TG 20:4_38:3

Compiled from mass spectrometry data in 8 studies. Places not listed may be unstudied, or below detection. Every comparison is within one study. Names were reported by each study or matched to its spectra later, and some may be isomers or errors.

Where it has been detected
blood plasma (Homo sapiens)	2 studies
liver (Mus musculus)	2 studies
blood serum (Homo sapiens)	1 study
A549 cells (Homo sapiens)	1 study
bone marrow-derived macrophages (Mus musculus)	1 study
liver tumor (Mus musculus)	1 study

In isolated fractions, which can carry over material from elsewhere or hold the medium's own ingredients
SH-SY5Y cells, endolysosomes (Homo sapiens)	1 study

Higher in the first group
acetylated LDL preload vs untreated, in bone marrow-derived macrophages from male C57BL/6J mice: 8.4x (n=4)
TLR3 ligand (48 h) vs untreated, in bone marrow-derived macrophages from male C57BL/6J mice: 12x (n=4)
TLR4 ligand (48 h) vs untreated, in bone marrow-derived macrophages from male C57BL/6J mice: 14x (n=4)
TLR2 ligand (48 h) vs no ligand, both preloaded with acetylated LDL, in bone marrow-derived macrophages from male C57BL/6J mice: 1.7x (n=4); this study has 4 more such comparisons
TLR3 ligand (48 h) vs untreated, in bone marrow-derived macrophages differentiated in culture from C57BL/6J mice: 25x (n=4)
TLR4 ligand (48 h) vs untreated, in bone marrow-derived macrophages differentiated in culture from C57BL/6J mice: 4.9x (n=4)
TLR3 ligand (48 h) vs untreated, in bone marrow-derived macrophages from C57BL/6J mice: 12x (n=4)
TLR4 ligand (48 h) vs untreated, in bone marrow-derived macrophages from C57BL/6J mice: 3.1x (n=4)
TLR4 ligand plus interferon-gamma vs untreated, in IFNAR knockout cells, in bone marrow-derived macrophages from C57BL/6J mice, IFNAR knockout: 4.5x (n=4)
high fat diet vs control diet, both PBS injected, in liver of adult male C57BL/6N mice: 7.1x (n=4)
tumor vs adjacent liver, high fat diet with diethylnitrosamine, in hepatocellular carcinoma tumor tissue of adult male C57BL/6N mice vs liver of adult male C57BL/6N mice: 3.2x (n=4)